== Saccharomyces cerevisiae AMP deaminase (AMD1) [P15274] ==

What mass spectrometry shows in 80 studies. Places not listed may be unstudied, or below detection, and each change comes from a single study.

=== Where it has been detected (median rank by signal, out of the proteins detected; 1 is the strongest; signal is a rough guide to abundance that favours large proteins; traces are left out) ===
* cultured cells [#990 of 3200 (71 studies, middle half 740 to 1300)]
* colonies [#1100 of 2500 (1 study)]
* meiotic cells [#1300 of 2600 (1 study)]

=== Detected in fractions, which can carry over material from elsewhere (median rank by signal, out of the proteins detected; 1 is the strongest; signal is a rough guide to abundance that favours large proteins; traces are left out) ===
* cultured cells, 78,000 g pellet [#400 of 2800 (1 study)]
* cultured cells, 24,000 g pellet [#560 of 3400 (1 study)]
* cultured cells, crude membranes [#680 of 3500 (1 study)]
* cultured cells, 12,000 g pellet [#790 of 3600 (1 study)]
* cultured cells, soluble fraction [#710 of 2700 (1 study)]
* cultured cells, chromatin [#940 of 4600 (1 study)]
* cultured cells, cytosol [#760 of 2600 (1 study)]
* cultured cells, nucleus [#890 of 3400 (1 study)]

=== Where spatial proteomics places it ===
* cytosol [yeast cells]

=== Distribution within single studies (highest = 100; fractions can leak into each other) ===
* fractions of cultured cells: whole 100, crude membranes 94, carbonate-washed membranes 33, ER membranes, Rtn1 immunoisolation 31
* fractions of cultured cells: 78,000 g pellet 100, 24,000 g pellet 83, 12,000 g pellet 63, cytosol 52, down to 3,000 g pellet 25

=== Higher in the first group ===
* 0.45 mM H2O2 (15 min) vs untreated, monosome fraction, in sucrose gradient fractions of formaldehyde-crosslinked cytoplasmic extracts from Saccharomyces cerevisiae BY4741 cells: 1.9x (n=4)
* 41°C for 4 h vs 25°C, in wild-type, in Saccharomyces cerevisiae BY4741 cells grown in YPD: 1.6x (n=3)
* desiccated and rehydrated soluble fraction vs total lysate, in clarified lysate of Saccharomyces cerevisiae BY4742 cells from log-phase culture: 1.5x (n=3)

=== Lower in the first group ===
* 46 °C for 30 min vs 25 °C, in soluble fraction of Saccharomyces cerevisiae cultures: 2.1x (n=3)

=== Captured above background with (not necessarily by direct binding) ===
* eGFP-Atg8 pull-down (wild-type Ede1) vs untagged control, in anti-GFP pull-downs from rapamycin-treated Saccharomyces cerevisiae cells: 4.5x (n=4)

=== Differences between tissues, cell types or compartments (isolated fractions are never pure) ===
* Elo3-isolated ER membranes vs whole cell lysate, in Saccharomyces cerevisiae cells expressing Elo3 bait grown in SCD complete medium: 2.4x lower (n=3)
* Rtn1-isolated ER membranes vs whole cell lysate, in Saccharomyces cerevisiae cells expressing Rtn1 bait grown in SCD complete medium: 2.2x lower (n=3)

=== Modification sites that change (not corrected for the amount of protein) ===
* S105 phosphorylation (P15274): starvation vs exponential growth, in Saccharomyces cerevisiae BY4741 cells: 20x higher (n=2)
* S109 phosphorylation (P15274): starvation vs exponential growth, in Saccharomyces cerevisiae BY4741 cells: 20x higher (n=2)
* S138 phosphorylation (P15274): rapamycin for 1 h vs untreated, in npr1 deletion cells, in Saccharomyces cerevisiae cells grown in synthetic dextrose complete medium: 3x lower (n=3)
* S138 phosphorylation (P15274): 8 days of starvation vs exponential growth, both untreated, in Saccharomyces cerevisiae cells grown in SD medium: 12x lower (n=3)
* S138 phosphorylation (P15274): heat shock vs exponential growth, both untreated, in Saccharomyces cerevisiae cells grown in SD medium: 5x lower (n=3)
* S138 phosphorylation (P15274): nitrogen starvation vs exponential growth, wild type, in Saccharomyces cerevisiae wild-type cells grown in synthetic dextrose complete medium: 3x lower (n=6)
* S138 phosphorylation (P15274): starvation vs exponential growth, in Saccharomyces cerevisiae BY4741 cells: 3.2x lower (n=2)
* S140 phosphorylation (P15274): 8 days of starvation vs exponential growth, both untreated, in Saccharomyces cerevisiae cells grown in SD medium: quantified only in day 8 untreated (n=3)
* S151 phosphorylation (P15274): nitrogen starvation vs exponential growth, wild type, in Saccharomyces cerevisiae wild-type cells grown in synthetic dextrose complete medium: 4x lower (n=6)
* S19 phosphorylation (P15274): nitrogen starvation vs exponential growth, wild type, in Saccharomyces cerevisiae wild-type cells grown in synthetic dextrose complete medium: 2.8x higher (n=6)
* S19 phosphorylation (P15274): starvation vs exponential growth, in Saccharomyces cerevisiae BY4741 cells: 5.3x higher (n=2)
* S58 phosphorylation (P15274): starvation vs exponential growth, in Saccharomyces cerevisiae BY4741 cells: 7x higher (n=2)
* S61 phosphorylation (P15274): starvation vs exponential growth, in Saccharomyces cerevisiae BY4741 cells: 6.5x higher (n=2)